Title: Homo sapiens BUD31 (Protein BUD31 homolog) [P41223] (entries 1 to 229 of 689)

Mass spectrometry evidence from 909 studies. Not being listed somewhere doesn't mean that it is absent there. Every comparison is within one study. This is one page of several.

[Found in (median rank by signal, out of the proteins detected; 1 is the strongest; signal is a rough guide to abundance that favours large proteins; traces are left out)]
- NCI-H660 cells  #580 of 9500 (1 study)
- blastocyst  #540 of 5800 (1 study)
- HMy2.C1R cells  #630 of 7700 (1 study)
- EBC-1 cells  #770 of 7100 (1 study)
- neurons  #770 of 5800 (1 study)
- Merkel cell carcinoma xenograft tumor (Homo sapiens with Mus musculus)  #1100 of 11000 (1 study)
- double-positive cells  #840 of 5800 (1 study)
- SK-N-BE(2)-C cells  #810 of 4700 (1 study)
- KM12 cells  #980 of 6700 (1 study)
- iPSC-derived endothelial cells  #980 of 6700 (1 study)
- VL-17A cells  #1000 of 6100 (1 study)
- glioma stem cells  #1100 of 7000 (3 studies, 1000 to 6200)
- KMS-34 cells  #910 of 4700 (1 study)
- MD55A3 cells  #1200 of 7700 (1 study)
- SW480 cells  #1100 of 6700 (8 studies, middle half 930 to 1500)
- A375R cells  #1000 of 5600 (1 study)
- cholangiocytes  #1200 of 7500 (1 study)
- mobilized peripheral blood CD34+ cells  #1400 of 8300 (1 study)
- lymphoma cell lines  #1500 of 9100 (1 study)
- leukemic stem/progenitor cells  #1400 of 7800 (1 study)
- SNU-387 cells  #1300 of 6300 (2 studies, 850 to 1700)
- RPMI-8226 cells  #1200 of 6200 (2 studies, 1100 to 1400)
- H1299 cells  #1500 of 7300 (3 studies, 1100 to 2700)
- CD4+CCR6+ T cells  #1200 of 5000 (1 study)
- skin organoid epidermis  #1500 of 7100 (1 study)
- TIG-3 cells  #1400 of 6700 (1 study)
- neural progenitor cells  #1400 of 6500 (4 studies, 1100 to 1500)
- SW620 cells  #1200 of 5000 (6 studies, 990 to 2200)
- CD4+ T cells  #1300 of 5200 (4 studies, 900 to 1900)
- KM12C cells  #1500 of 6800 (1 study)
- telencephalic organoids  #1400 of 5900 (1 study)
- Flp-In T-REx 293 cells  #1700 of 8300 (1 study)
- AMO-1 cells  #1200 of 3900 (2 studies, 1100 to 1200)
- T-ALL cells  #1300 of 4800 (2 studies, 980 to 1600)
- RD cells  #1600 of 7700 (2 studies, 1300 to 1900)
- MOLT-4 cells  #1400 of 5600 (2 studies)
- KM12SM cells  #1500 of 6700 (1 study)
- B-ALL cells  #800 of 1800 (1 study)
- HEL cells  #1400 of 5500 (1 study)
- MM.1S cells  #1400 of 5600 (8 studies, middle half 1300 to 2600)
- patient-derived glioblastoma cells  #1200 of 4100 (1 study)
- A549 cells (Homo sapiens with Human adenovirus C serotype 5)  #1400 of 5600 (1 study)
- A431 cells  #1500 of 6200 (4 studies, 1100 to 2600)
- SH-SY5Y cells  #1600 of 7100 (13 studies, middle half 1200 to 2000)
- trophectoderm-like cells  #1800 of 8600 (1 study)
- MelJuSo cells  #1400 of 5000 (2 studies, 980 to 1800)
- MV4-11 cells  #1500 of 6300 (6 studies, 1000 to 2700)
- SW1463 cells  #1800 of 8600 (1 study)
- H1792 cells  #1100 of 2900 (1 study)
- HUVEC-CS cells  #1500 of 5900 (1 study)
- OCI cells  #1100 of 2900 (1 study)
- prostate cancer organoids  #1700 of 7100 (1 study)
- OE33 cells  #1300 of 4600 (2 studies, 1200 to 1500)
- NCI-H1650 cells  #1200 of 3300 (1 study)
- HSMM-C3 cells  #1300 of 4100 (1 study)
- aortic smooth muscle cells  #1500 of 5300 (1 study)
- KM12L4a cells  #1500 of 5600 (1 study)
- BEAS-2B cells  #1500 of 5100 (2 studies, 820 to 2100)
- Flp-In 293 cells  #1800 of 7700 (1 study)
- JeKo-1 cells  #1500 of 5500 (1 study)
- intrahepatic cholangiocarcinoma cell lines  #1100 of 2700 (1 study)
- MKL-1 cells (Homo sapiens with Merkel cell polyomavirus)  #1300 of 3900 (1 study)
- MDA-MB-415 cells  #1300 of 4000 (1 study)
- colon cancer cells  #1600 of 6100 (1 study)
- LS180 cells  #2200 of 11000 (1 study)
- HT-29 cells  #1800 of 7100 (6 studies, 500 to 2100)
- HMC3 cells  #1900 of 8100 (2 studies, 1500 to 2300)
- SEM cells  #1900 of 8100 (1 study)
- HEK293 Flp-In cells  #1900 of 8400 (1 study)
- DAOY cells  #1600 of 5900 (2 studies, 1200 to 2000)
- teratoma  #1200 of 3400 (1 study)
- cerebral organoids  #1600 of 5700 (8 studies, middle half 1100 to 2300)
- H441 cells  #1800 of 7600 (3 studies, 1300 to 2700)
- NCI-H23 cells  #1600 of 5400 (2 studies, 1500 to 1700)
- AsPC-1 cells  #1600 of 5300 (2 studies, 940 to 2200)
- U1 cells (Homo sapiens with Human immunodeficiency virus 1)  #1700 of 6400 (1 study)
- CD8+ CAR-T cells  #1700 of 6400 (1 study)
- Huh1 cells  #1700 of 5900 (2 studies, 1300 to 2000)
- PANC-1 and stellate cell co-culture  #1000 of 2200 (1 study)
- RH36 cells  #1400 of 4300 (1 study)
- LM2 cells  #1900 of 7400 (1 study)
- iPSC-derived dopaminergic neurons  #2100 of 8800 (1 study)
- naive T cells  #1600 of 5400 (1 study)
- diffuse intrinsic pontine glioma cells  #1100 of 2600 (1 study)
- Ramos cells  #1500 of 4500 (5 studies, 790 to 3600)
- gastric cancer cell lines  #1900 of 7500 (1 study)
- amniotic fluid cells  #1200 of 2700 (1 study)
- U937 cells  #1700 of 5400 (6 studies, 700 to 2500)
- Ishikawa cells  #1700 of 5400 (2 studies, 1500 to 1800)
- MIA PaCa-2 cells  #1700 of 5600 (10 studies, middle half 1500 to 2400)
- LN-229 cells  #1200 of 2900 (1 study)
- acute myeloid leukemia cells  #1500 of 4300 (1 study)
- Panc-1 cells  #1900 of 6600 (5 studies, 1000 to 3500)
- SK-MEL-147 cells  #2100 of 8000 (1 study)
- iPSC-derived cardiomyocytes  #1800 of 6400 (4 studies, 1600 to 2900)
- NCI-H1568 cells  #2000 of 7200 (1 study)
- induced pluripotent stem cells  #2000 of 7300 (18 studies, middle half 1500 to 3000)
- QBI-293 cells  #1900 of 7000 (1 study)
- HPB-ALL cells  #1300 of 3200 (1 study)
- NCH82 cells  #1200 of 2600 (1 study)
- SiHa cells (Homo sapiens with Human papillomavirus type 16)  #1500 of 3900 (1 study)
- H9 embryonic stem cells  #1600 of 4600 (1 study)
- Jurkat cells  #1800 of 5600 (17 studies, middle half 1500 to 2000)
- low-density neutrophils  #1400 of 3200 (1 study)
- WaGa cells (Homo sapiens with Merkel cell polyomavirus)  #1500 of 4200 (1 study)
- hTERT RPE-1 cells  #2000 of 7100 (3 studies, 1300 to 2900)
- iPSC-derived cardiomyocyte differentiation culture  #1600 of 4400 (1 study)
- RS4;11 cells  #1800 of 5800 (1 study)
- HK-2 cells  #1600 of 4600 (2 studies, 790 to 2500)
- SUM159PT cells  #1800 of 5600 (5 studies, 720 to 3600)
- BLM cells  #2100 of 7700 (1 study)
- NT2-D1 cells  #1700 of 4800 (1 study)
- WM-266-4 cells  #1200 of 2500 (1 study)
- RD cells (Homo sapiens with Enterovirus A71)  #1200 of 2600 (1 study)
- glioblastoma stem cells  #1300 of 2900 (2 studies, 1200 to 1400)
- iPSC-derived neurons  #2000 of 6800 (6 studies, 1200 to 3300)
- OV231 cells  #2100 of 7200 (1 study)
- mammary epithelial and breast cancer cell lines  #1600 of 4300 (1 study)
- memory T cells  #1800 of 5500 (1 study)
- RKO cells  #1800 of 5600 (8 studies, middle half 1200 to 2900)
- A375 cells  #1900 of 6000 (13 studies, middle half 1600 to 2500)
- H460 cells  #1700 of 4800 (2 studies, 1400 to 2000)
- AML blasts  #1900 of 5800 (2 studies)
- MOLM-13 cells  #2200 of 7600 (2 studies, 1300 to 3000)
- HT-1080 cells  #1800 of 5000 (5 studies, 1200 to 2300)
- VCaP cells  #2000 of 6300 (2 studies, 1600 to 2400)
- OCI-AML3 cells  #1600 of 4300 (3 studies, 1300 to 2800)
- K562 cells  #1900 of 6000 (22 studies, middle half 1400 to 2400)
- 1321N1 cells  #2600 of 11000 (1 study)
- DLD-1 cells  #1600 of 4200 (8 studies, middle half 1500 to 1700)
- peripheral blood leukemia cells  #1900 of 5600 (3 studies, 1800 to 2400)
- SNU-C5 cells  #2300 of 8000 (1 study)
- iPS cells  #1600 of 3800 (4 studies, 1200 to 5400)
- ACHN cells  #1500 of 3400 (1 study)
- pancreatic duct-like organoids  #1800 of 5200 (2 studies, 1400 to 2200)
- A549 cells (Homo sapiens with Simian adenovirus Y25 with Severe acute respiratory syndrome coronavirus 2)  #2000 of 6400 (1 study)
- lung microvascular endothelial cells  #1700 of 4600 (1 study)
- UM-UC-3 cells  #1600 of 4100 (2 studies, 1200 to 2100)
- cardiac fibroblasts  #1600 of 3900 (1 study)
- HEK293 cells  #2100 of 6500 (38 studies, middle half 1700 to 2700)
- C1R cells  #1200 of 2200 (1 study)
- P12-ICHIKAWA cells  #1500 of 3300 (1 study)
- Ewing sarcoma xenograft tumors (Homo sapiens with Mus musculus)  #1900 of 5600 (1 study)
- glioblastoma cells  #2100 of 6400 (5 studies, 1700 to 4800)
- SK-MEL-239 cells  #1800 of 4700 (1 study)
- epithelial cells  #1400 of 2900 (1 study)
- neural stem cells  #2400 of 8400 (2 studies, 1800 to 3000)
- AC16 cells  #2100 of 6500 (2 studies, 1500 to 2700)
- LP-1 cells  #2300 of 8100 (1 study)
- CCRF-CEM cells  #1600 of 3600 (1 study)
- fibroblasts (Homo sapiens with Human betaherpesvirus 5)  #2200 of 6900 (1 study)
- NCI-H2030 cells  #2000 of 5600 (2 studies, 1300 to 2600)
- PeTa cells  #1600 of 3700 (1 study)
- SNU-C5 cells (Homo sapiens with Escherichia coli)  #2500 of 9100 (1 study)
- SW1990 cells  #2200 of 7000 (1 study)
- pluripotent stem cells  #2000 of 5600 (1 study)
- BE(2)-C cells  #1900 of 5400 (2 studies, 1900 to 2000)
- A549 cells (Homo sapiens with Severe acute respiratory syndrome coronavirus 2)  #1800 of 4500 (3 studies, 1500 to 3600)
- NALM-6 cells  #2400 of 8100 (1 study)
- prostate cancer cells  #2400 of 8400 (2 studies, 2300 to 2500)
- SF188 cells  #1400 of 2800 (1 study)
- peripheral blood leukocytes  #1700 of 4100 (1 study)
- Panc 10.05 cells  #2000 of 5500 (1 study)
- cancer-associated fibroblasts  #2200 of 6700 (2 studies, 1300 to 3000)
- SK-N-BE(2) cells  #2200 of 6600 (2 studies, 1800 to 2500)
- Hs 578T cells  #2000 of 5800 (1 study)
- N/TERT-1 keratinocytes  #2200 of 6900 (1 study)
- ventricular zone  #1400 of 2600 (1 study)
- CD34+ hematopoietic stem/progenitor cells  #2200 of 7000 (1 study)
- ovarian clear cell carcinoma cells  #2100 of 6100 (1 study)
- HepG2 cells  #2200 of 6700 (17 studies, middle half 2000 to 2800)
- T-REx-293 cells  #2300 of 7100 (2 studies, 2200 to 2400)
- MOLT-16 cells  #1600 of 3400 (1 study)
- HSC-6 cells  #1500 of 3200 (1 study)
- ChiPS4 cells  #1700 of 3900 (1 study)
- hematopoietic stem cells  #1600 of 3500 (1 study)
- KARPAS-45 cells  #1600 of 3400 (1 study)
- HAP1 cells  #2300 of 7100 (10 studies, middle half 1800 to 2500)
- HEK293T cells  #2000 of 5400 (33 studies, middle half 1700 to 2500)
- naive pluripotent stem cells  #1800 of 4300 (1 study)
- 22Rv1 cells  #2000 of 5100 (8 studies, middle half 1600 to 2400)
- proximal tubular epithelial cells  #2200 of 6400 (1 study)
- cancer cell lines  #2300 of 6900 (2 studies, 2200 to 2400)
- peripheral blood AML blasts  #2000 of 5500 (1 study)
- SaOS-2 cells  #2000 of 5400 (2 studies, 1500 to 2600)
- neuroblastoma cells  #1700 of 3800 (1 study)
- embryonic stem cells  #2300 of 7200 (5 studies, 1300 to 3200)
- THP-1 cells  #2000 of 5500 (14 studies, middle half 1700 to 2600)
- NB4 cells  #1900 of 4900 (2 studies, 1900 to 2000)
- lung  #2600 of 8800 (3 studies, 2200 to 4100)
- OPM-2 cells  #2500 of 8100 (1 study)
- A2780 cells  #2200 of 6100 (4 studies, 610 to 3300)
- MCF7-TR cells  #1600 of 3100 (1 study)
- LNCaP cells  #2200 of 6400 (4 studies, 1200 to 3000)
- MDA-MB-468 cells  #2100 of 5600 (5 studies, 1400 to 2700)
- MCF-7 cells  #1900 of 4600 (28 studies, middle half 1400 to 2400)
- OECM-1 cells  #2300 of 6700 (1 study)
- HSB-2 cells  #1600 of 3300 (1 study)
- SW48 cells  #1600 of 3400 (1 study)
- LOUCY cells  #1700 of 3600 (1 study)
- MEG-01 cells  #2400 of 7300 (2 studies, 2300 to 2500)
- microglia  #2400 of 7200 (1 study)
- OCI-Ly1 cells  #2500 of 7900 (1 study)
- keratinocytes  #1800 of 4200 (2 studies, 1500 to 2100)
- RPE1 cells  #1700 of 3800 (4 studies, 1700 to 2600)
- C-28/I2 cells  #1800 of 3800 (1 study)
- astrocytes  #1400 of 2400 (1 study)
- mesenchymal stem cells  #2400 of 6900 (2 studies, 2300 to 2400)
- A549 cells (Homo sapiens with Influenza B virus)  #2100 of 5300 (1 study)
- pelvis  #2100 of 5400 (1 study)
- 143B cells  #1900 of 4500 (1 study)
- jejunal enteroids  #2300 of 6700 (1 study)
- HCA2 fibroblasts  #1300 of 2000 (1 study)
- NLF cells  #1700 of 3600 (1 study)
- Patu-T cells  #1500 of 2800 (1 study)
- thymus  #1600 of 3100 (1 study)
- germinal vesicle oocytes  #2200 of 6000 (1 study)
- iPSC-derived midbrain dopaminergic neurons  #2400 of 6800 (2 studies, 1200 to 3600)
- BJ-5ta cells  #2300 of 6400 (1 study)
- PC-3 cells  #2400 of 6900 (7 studies, 1500 to 4400)
- SQ20B cells  #1600 of 3200 (1 study)
- RC-K8 cells  #2600 of 7800 (1 study)
- U2OS cells  #2200 of 5900 (16 studies, middle half 1600 to 2900)
- neutrophils  #1500 of 2700 (2 studies, 1500 to 1600)
- differentiated neurons  #1700 of 3200 (1 study)
- NCI-H1975 cells  #2600 of 7900 (1 study)
- SNU-423 cells  #2400 of 6600 (1 study)
- MEL202 R625G-DEG cells  #2600 of 7900 (1 study)
- Caki-1 cells  #1700 of 3400 (1 study)